== Arabidopsis thaliana Pyridoxal phosphate homeostasis protein (At4g26860) [AT4G26860] ==

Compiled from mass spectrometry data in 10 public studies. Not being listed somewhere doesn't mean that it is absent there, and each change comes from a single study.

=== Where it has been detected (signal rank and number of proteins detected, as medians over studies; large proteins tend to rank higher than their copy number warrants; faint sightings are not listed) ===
* seedling [no. 2300 of 6300 (3 studies, 2200 to 3200)]
* whole plant [no. 2800 of 7500 (2 studies, 2500 to 3100)]
* leaf [no. 1900 of 3000 (3 studies, 1300 to 2900)]
* shoot [no. 2100 of 3700 (1 study)]

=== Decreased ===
* 150 mM NaCl for 2 days vs untreated, in Col-0, in seedlings of Arabidopsis thaliana Col-0: 3.3-fold (n=3)
* carbon starvation vs control with carbon, in Arabidopsis thaliana Col-0 plants: 3-fold (n=4)
* carbon starvation vs control with carbon, in atg5 knockout, in Arabidopsis thaliana plants: 1.5-fold (n=4)
* carbon starvation vs control with carbon, in atg8 nine-gene mutant, in Arabidopsis thaliana plants: 2.2-fold (n=4)